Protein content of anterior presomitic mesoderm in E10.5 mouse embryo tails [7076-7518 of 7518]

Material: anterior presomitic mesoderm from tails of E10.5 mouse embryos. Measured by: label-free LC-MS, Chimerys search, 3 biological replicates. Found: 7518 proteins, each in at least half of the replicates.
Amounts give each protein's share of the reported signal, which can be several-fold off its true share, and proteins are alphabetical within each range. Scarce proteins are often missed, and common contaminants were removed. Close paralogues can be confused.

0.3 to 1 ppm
gene	protein_id
2010204K13Rik	Q9JM45
Abhd5	Q9DBL9
Abraxas1	Q8BPZ8
Accs	A2AIG8
Acd	B2RS36
Actn3	O88990
Afap1	Q80YS6
Ahi1	E9QP54
Akr1c13	Q571M4
Akr1c18	Q8K023
Angptl2	Q9R045
Antkmt	Q501J2
Antxr2	Q3TCL6
Ap5z1	Q3U829
Apba3	O88888
Arhgap11a	Q80Y19
Arhgap24	G3X9N1
Arhgef10l	A2AWP8
Armc5	Q5EBP3
Asnsd1	Q8BFS9
Asxl2	B2RUG8
Atf6b	G3UX19
Atg13	Q91YI1
Atg9a	A0A087WP33
Atrn	B9EIU3
AW554918	E9QAK8
Bard1	O70445
Bbs1	Q3V3N7
Bbs2	Q9CWF6
Bcorl1	A2AQH4
Bfar	A0A0R4J040
Bicc1	Q99MQ1
Birc2	Q62210
Bloc1s6	Q5U455
Bltp3b	A2RSJ4
Borcs5	E9Q2W8
Borcs6	Q9D6W8
Btg1	P62325
Ca4	Q64444
Calb2	Q08331
Camkk2	Q8C078
Capn7	Q9R1S8
Cbx8	Q9QXV1
Ccdc15	Q8C9M2
Ccdc71	Q8VEG0
Ccnd2	P30280
Ccnd3	Q3TSW4
Cd248	Q91V98
Cda	P56389
Cdca4	Q9CWM2
Cdk19	B7ZMT1
Cdpf1	Q8R3A2
Cdr2	P97817
Cenpl	Q14A61
Cenpm	Q9CQA0
Cenpt	Q3TJM4
Cep162	B9EKT8
Cep44	Q5HZK1
Cfi	Q61129
Chst12	Q99LL3
Chst15	Q91XQ5
Cisd3	B3DFI8
Clcn6	A2A7F6
Cldn12	Q9ET43
Clec16a	Q80U30
Cmtm7	Q3THH0
Coa8	Q8CDX7
Col26a1	Q91VF6
Cox10	Q3TAS4
Cox20	Q9D7J4
Cpe	Q00493
Cplane1	Q8CE72
Cpt1a	P97742
Cradd	Q549T4
Crat	P47934
Crls1	Q80ZM8
Cryl1	A7VMV2
Csl	Q80X68
Csrnp3	P59055
Cstpp1	Q8BHR8
Cyth3	Q5DTF5
D2hgdh	E9QN44
Dact1	D3Z5V0
Dcaf10	A2AKB9
Dcaf4	Q99LF7
Dennd5a	Q6PAL8
Depdc1b	Q8BH88
Dip2c	E9PWR4
Dock8	B9EJ70
Dolpp1	Q9JMF7
Dot1l	H9LAN6
Dsc2	P55292
Dtnb	O70585
Dtx3	D3YV13
Eapp	Q3UM97
Eef2kmt	Q3UZW7
Elk3	P41971
Eps8l2	Q99K30
Ercc6	F8VPZ5
Erg	P81270
Ermard	B9EKF9
Ero1b	Q14DR9
Esco2	Q8CIB9
Ets1	P27577
Etv3	Q3U1H6
Etv4	A2A5C3
Fam120c	B7ZW94
Fam185a	Q7TPD2
Fam8a1	Q3URQ4
Fat4	Q2PZL6
Fem1aa	Q9Z2G1
Ferry3	Q91YN0
Fgf8	P37237
Fkbp7	Q3UU11
Fmc1	Q9CR13
Fnip1	Q68FD7
Foxd1	Q61345
Foxo3	Q9WVH4
Foxo4	Q9WVH3
Fut10	Q5F2L2
Galns	Q571E4
Gatm	Q9D964
Gdf1	P20863
Gdf11	Q9Z1W4
Ggt1	Q60928
Gm2a	Q5F1Z8
Gnao1	P18872
Gnb1l	Q69ZD9
Gnpda2	Q9CRC9
Golga1	Q9CW79
Gpat3	Q8C0N2
Gpr180	Q8BPS4
Gpsm2	Q8VDU0
Gskip	Q3TBR1
Gstt2	Q61133
H2bc22	Q8C622
Haspin	A0A0R4J0P2
Hdac10	Q6P3E7
Hes1	Q3UZZ2
Hmgxb4	Q80Y32
Hoxd8	P23463
Hps5	P59438
Hrg	A0A0R4J039
Hsd3b6	O35469
Hycc1	Q6P9N1
Ift70b	B2RXA2
Ighg2a	P01865
Ighv1-31	A0A075B5V1
Ikzf1	Q571F4
Inhca	Q8VC96
Ino80	Q6ZPV2
Ino80d	Q66JY2
Inpp4a	D3Z230
Itga2b	B2RPR7
Itih4	A6X935
Itpkc	Q7TS72
Kank4	Q6P9J5
Katnbl1	Q9CWJ3
Kcnab3	Q8BQX9
Kctd6	A2RS47
Kctd9	E9PUA6
Kif1a	A0A087WQE8
Klhdc10	Q6PAR0
Kptn	G3X8R1
Ksr1	Q61097
Lcmt2	Q8BYR1
Lcor	F6RGI3
Ldlr	P35951
Lfng	B2RRW2
Lgals3	P16110
Lipe	E9Q4M2
Lnx2	Q0VGP5
Lrsam1	Q80ZI6
LTO1	Q3TF33
Lysmd1	A6H624
Maco1	Q7TQE6
Mageh1	Q9NWG9
Malt1	Q2TBA3
Maml3	D4QGC2
Map3k11	Q80XI6
Mapk11	Q6PG57
Mark4	Q8CIP4
Mbnl2	Q8C181
Mcee	Q9D1I5
Mcrip2	Q9CQB2
Mettl18	Q9CZ09
Mier3	Q3UHF3
Miga1	B2RRB9
Mitd1	Q8VDV8
Mks1	Q284W0
Mon1b	Q8BMQ8
Mospd1	Q3UT40
Moxd1	Q9CXI3
Mppe1	Q80XL7
Mpped2	Q9CZJ0
Mrtfa	Q8K4J6
Mt3	P28184
Mthfd2l	D3YZG8
Mtmr1	I7HJQ9
Mtmr10	Q7TPM9
Mtx3	D3YTP3
Narf	Q9CYQ7
Nat2	Q78ZC4
Nckap5l	Q6GQX2
Ndst2	P52850
Nphp1	A2APS1
Nt5e	Q0VEE0
Nudt16	Q6P3D0
Ociad2	Q9D8W7
Oplah	Q8K010
Padi2	Q08642
Parp9	Q8CAS9
Pdcd7	Q3U2X6
Pde1c	Q64338
Pdgfrb	E9QN12
Pdp1	A2AJQ0
Pigh	Q5M9N4
Pla2g6	P97819
Plagl2	Q6ZQG6
Plcxd3	G3X9A7
Plekho1	Q9JIY0
Pomgnt1	Q91X88
Pot1	Q91WC1
Prex2	Q3LAC4
Psd3	Q2PFD7
Pskh1	Q91YA2
Psmb10	O35955
Ptpre	A0A1B0GRT6
Q61709	Q61709
Q8K207	Q8K207
Qpctl	Q8BH73
Rab30	Q923S9
Rab3il1	Q8VDV3
Rab43	Q0PD10
Rad1	Q9QWZ1
Rb1	P13405
Rc3h2	P0C090
Rel	A4QPD3
Rem2	E9Q4D5
Rft1	Q8C3B8
Rfx7	F8VPJ6
Rfxap	F7DBT7
Rgl2	Q61193
Rgl3	Q3UYI5
Rgs10	Q32MD7
Rhbdd3	Q8BP97
Rmnd1	Q8CI78
Rnf123	Q5XPI3
Rnf149	Q3U2C5
Rpgrip1l	Q8CG73
Rpusd1	Q8VCZ8
Rspo3	Q2TJ95
Rxylt1	Q8VDX6
Ryk	Q01887
Sars1	P26638
Sbf2	E9PXF8
Scap	Q6GQT6
Sdc2	P43407
Sdc4	Q3U5S6
Sdhaf4	Q8BTE0
Sdsl	Q8R238
Sec11c	Q9D8V7
Serpina1e	Q00898
Serping1	P97290
Setbp1	Q9Z180
Setd5	Q5XJV7
Setmar	Q80UJ9
Sft2d2	Q8VD57
Sfxn2	Q925N2
Sfxn5	Q925N0
Sgo2a	Q7TSY8
Sh2d4a	Q9D7V1
Sh3bp2	E9QJU7
Sh3gl2	A2ALV3
Sidt2	Q8CIF6
Sik2	F8VPT7
Slc12a6	Q924N4
Slc15a4	Q91W98
Slc25a46	Q9CQS4
Slc30a1	Q60738
Slc30a6	J3QMX8
Slc46a1	Q6PEM8
Slc9a6	A1L3P4
Slf1	Q8R3P9
Slit2	G3UYX7
Smo	Q4VBD5
Smpdl3a	P70158
Snai1	Q4FK48
Snapc4	A2AIV6
Snrk	B9EK90
Snrnp35	Q9D384
Snrnp48	Q9D361
Snta1	A2AKD7
Snx11	Q91WL6
Snx33	Q4VAA7
Sos2	Q02384
Sox9	Q571J2
Spidr	Q8BGX7
Spin4	Q8K1L2
Srek1ip1	Q4V9W2
St3gal5	O88829
Steap2	Q8BWB6
Stim1	A0A1B0GRA5
Stk11ip	Q3TAA7
Stk35	Q80ZW0
Szt2	A2A9C3
Taf11	Q99JX1
Taok3	Q8BYC6
Tatdn3	E9QL22
Tbc1d16	A2ABG4
Tbc1d20	Q3TFW3
Tceal1	Q921P9
Tdrkh	Q6PGG8
Tet3	Q8BG87
Tex264	E9Q137
Tgfb1i1	Q62219
Tgfbrap1	Q3UR70
Thbs3	Q05895
Thnsl1	Q8BH55
Tk2	Q8BN51
Tmem115	Q3U4J6
Tmem147	A0A140LJ56
Tmem185b	Q8R3R5
Tmem41a	Q9D8U2
Tmem59	Q9QY73
Tnk2	G3X9X7
Tnrc18	Q80WC3
Togaram1	B2RXW9
Trappc14	Q3UTZ3
Trim11	Q99PQ2
Trmt13	Q8BYH3
Trmt44	Q9D2Q2
Trpm7	B9EK83
Trub2	Q91WG3
Tspan9	Q8BJU2
Tspyl5	Q69ZB3
Twist1	P26687
Vamp5	Q5M9K2
Vav3	Q9R0C8
Vmp1	Q99KU0
Wdcp	Q6NV72
Wnt6	P22727
Wwox	Q91WL8
Zbtb10	E9Q8X5
Zc3h10	Q8R205
Zdhhc6	Q9CPV7
Zfand2b	Q91X58
Zfp101	Q8C687
Zfp105	G3X9I0
Zfp319	Q8C7A0
Zfp329	Q9CYV4
Zfp397	Q7TNK4
Zfp407	G3UVV3
Zfp512b	Q6ZPW1
Zfp580	A0A140LJI2
Zfp62	Q3TK98
Zfp809	G3X9G7
Zfp866	Q6PGD2
Zfp949	B2RU83
Zmat5	Q9CQR5
Zmynd11	Q8R5C8
Zmynd19	Q9CQG3
Znf131	Q8K3J5
Znf263	Q8CF60
Znf414	Q9DCK4
Znf496	Q5SXI5
Znf628	Q8CJ78
Znf654	Q9DAU9
Znf710	Q3U288
Znf8	Q8BGV5
Znrf1	Q91V17

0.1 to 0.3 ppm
gene	protein_id
2900026A02Rik	A0A1B0GR85
Acot2	Q9QYR9
Ap5s1	A2ANC6
Aspg	A0JNU3
Aste1	Q8BIR2
Atp23	G3UW46
Bex4	Q14BB8
Bok	O35425
Cacnb3	P54285
Ccne1	B2RS11
Col4a5	Q63ZW6
Cryzl2	Q3UNZ8
Cyp4f16	Q99N17
CYTOHESIN-1	Q9ESS4
Dap	Q91XC8
Ddhd1	F8WIJ5
Dhx34	A0A0R4J217
Dmac2	Q9D7K5
Dmrt2	Q8BG36
Faap20	Q3UN58
Fbxo46	Q8BG80
Fgd5	Q571N6
Gprasp2	Q8BUY8
Gykl1	Q0VDQ2
H2-Q4	Q8HWB2
Hopx	Q8R1H0
Inf2	E9QLA5
Ino80c	Q8BHA0
Itprid2	Q922B9
Kalrn	A2CG49
Kit	P05532
Klk1	A0A0B6VSQ6
Mettl25	A0A0R4J0G2
mKIAA1402	Q80TE1
Mtrf1l	Q8BJU9
Myh14	K3W4R2
Nmnat3	Q99JR6
Nr3c1	P06537
Pfkfb4	Q6DTY7
Phka2	Q8BWJ3
Plekha2	Q9ERS5
Prkx	Q3UDT1
Pycard	Q9EPB4
Rev3l	Q61493
Rftn2	Q8CHX7
Rnf170	Q8CBG9
Rogdi	Q3TDK6
Sash1	F8VQK5
Scmh1	Q8K214
Simc1	E9Q6E9
Slain1	F7D4S5
Smpd1	Q04519
Sox13	Q04891
Sox6	A0A0U1RNW8
Sp6	A2A708
Tmem67	A2AJP5
Tnfrsf19	Q9JLL3
Tns2	Q8CGB6
Tpst2	Q3TQN1
Trerf1	Q8BXJ2
Wdfy1	E9Q4P1
Zbtb40	Q6PCS8
Zfp113	Q5DTG4
Zfp275	Q3UQ14
Zfp433	A0A0J9YUD4
Zfp84	Q3TYR1
Zfp970	Q08BU3
Zfta	Q4VA45
Znf12	Q7TSI0
Znf579	Q80VM4

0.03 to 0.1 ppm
gene	accession
Camkv	Q3UHL1
Zfp873	A0A1B0GT64